Title: Homo sapiens Janus kinase and microtubule-interacting protein 1 (JAKMIP1) [Q96N16]

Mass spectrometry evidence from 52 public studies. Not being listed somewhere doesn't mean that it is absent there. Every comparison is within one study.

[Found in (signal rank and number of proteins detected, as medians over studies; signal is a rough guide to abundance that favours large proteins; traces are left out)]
* prefrontal cortex  #1600 of 8500 (1 study)
* KCNR cells  #1600 of 8700 (1 study)
* CD8+ T cell clones  #1100 of 2800 (1 study)
* hCMEC/D3 cells  #1400 of 3200 (1 study)
* CA1 region of hippocampus  #1900 of 5300 (1 study)
* NB1 cells  #2500 of 8300 (2 studies, 2400 to 2600)
* distal colon  #1100 of 1600 (1 study)
* MAST109 cells  #2600 of 8700 (1 study)
* cardiac organoids  #2600 of 6600 (1 study)
* Mast97 cells  #3100 of 8700 (1 study)
* temporal cortex  #2300 of 4300 (1 study)
* hippocampus  #2600 of 5000 (2 studies, 2000 to 3200)
* cortical organoids  #2800 of 5500 (2 studies, 2600 to 2900)
* iPSC-derived cortical neurons  #2800 of 4600 (1 study)
* perirhinal cortex  #2900 of 4900 (1 study)
* cerebral organoids  #3600 of 6900 (2 studies, 3600 to 3700)
* Jurkat cells  #3800 of 7500 (6 studies, 2800 to 5100)
* iPSC-derived neurons  #3900 of 7500 (2 studies, 2900 to 4800)
* MM.1S cells  #3800 of 6900 (4 studies, 2100 to 4300)
* SUM159PT cells  #3400 of 5500 (1 study)
* hippocampal graft (Homo sapiens with Mus musculus)  #4000 of 7600 (1 study)
* NCI-H292 cells  #3500 of 6000 (1 study)
* SH-SY5Y cells  #4400 of 9000 (4 studies, 3400 to 5800)
* MOLT-4 cells  #3600 of 6100 (1 study)
* dentate gyrus  #3300 of 4900 (1 study)
* AML blasts  #3400 of 5000 (1 study)
* T cells  #3600 of 5100 (1 study)
* cerebral cortex  #3900 of 5600 (1 study)
* white matter  #4300 of 6900 (1 study)
* lymphoma cell lines  #5000 of 9100 (1 study)
* TT cells  #4800 of 8100 (1 study)
* CD8+ CAR-T cells  #4300 of 6400 (1 study)
* T-ALL cells  #5100 of 7500 (1 study)
* OPM-2 cells  #5600 of 8100 (1 study)
* iPSC-derived dopaminergic neurons  #5900 of 8800 (1 study)

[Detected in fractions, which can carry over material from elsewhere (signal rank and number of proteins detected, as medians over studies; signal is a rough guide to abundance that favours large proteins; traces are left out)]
* MDA-MB-231 cells, nucleus  #460 of 4600 (1 study)

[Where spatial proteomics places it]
* nucleus (UniProt gives cytoplasm and cytoskeleton)  NCI-H1568 cells, NCI-H1975 cells, NCI-H2009 cells
* microtubule cytoskeleton  HEK293 cells

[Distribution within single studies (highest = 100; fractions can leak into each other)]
* P12-ICHIKAWA cells 100, PF-382 cells 91, MOLT-3 cells 86, A3 cells 81, down to TMD5 cells 3

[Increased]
* human A549 lung adenocarcinoma cells; bleomycin (60 ug/mL, 72 h) vs DMSO control: 1.6x (n=5)
* 10-week cortical organoids differentiated from human induced pluripotent stem cells vs human induced pluripotent stem cells (UCLiOO017-A-1 line); cortical organoids (IDMA medium) vs undifferentiated iPSCs: quantified only in IDMA organoid (n=3)
* human SH-SY5Y neuroblastoma cells; FT671 vs DMSO, undifferentiated: quantified only in Undiff FT671 (n=3)

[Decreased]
* human WERI-RB1 retinoblastoma cells; etoposide-resistant WERI-ETOR vs parental WERI-RB1: quantified only in WERI-RB1 (n=5)

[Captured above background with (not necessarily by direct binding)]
* immunoprecipitates from DSP-crosslinked human HCT116 cells; anti-PDZD8 immunoprecipitation vs no-antibody control: quantified only in PDZD8 IP (n=3)
* GFP-Trap pull-downs from human HEK293 cells overexpressing EGFP-tagged constructs; EGFP-MAST1 truncation mast27 pull-down vs EGFP alone: quantified only in MAST1 trunc 27 (n=3)
* GFP-Trap pull-downs from human HEK293 cells overexpressing EGFP-tagged constructs; EGFP-MAST1 truncation mast116 pull-down vs EGFP alone: quantified only in MAST1 trunc 116 (n=3)
* GFP-Trap pull-downs from human HEK293 cells overexpressing EGFP-tagged constructs; EGFP-MAST1 truncation mast168 pull-down vs EGFP alone: quantified only in MAST1 trunc 168 (n=3)
* streptavidin pull-downs of biotinylated proteins from live human HEK293T cells expressing APEX2 constructs; APEX2-lamin A fusion vs free APEX2: quantified only in APEX2-lamin (n=4)
* streptavidin pull-downs from paraformaldehyde-fixed human HEK293T cells expressing lamin A, labelled in trans with scFv-APEX2; SunTag-lamin A vs untagged lamin A: 4.7x (n=3)